# Chlorocebus sabaeus CCNH (Cyclin H)

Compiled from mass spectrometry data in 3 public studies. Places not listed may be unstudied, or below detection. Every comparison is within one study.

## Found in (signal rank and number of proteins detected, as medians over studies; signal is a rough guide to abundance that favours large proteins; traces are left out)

- Vero E6 cells: rank 2500 of 5100 (2 studies, 1700 to 3200)
- Vero E6 cells (Chlorocebus sabaeus with Severe acute respiratory syndrome coronavirus 2): rank 2600 of 5200 (2 studies, 2100 to 3200)
- COS-7 cells: rank 3900 of 7900 (1 study)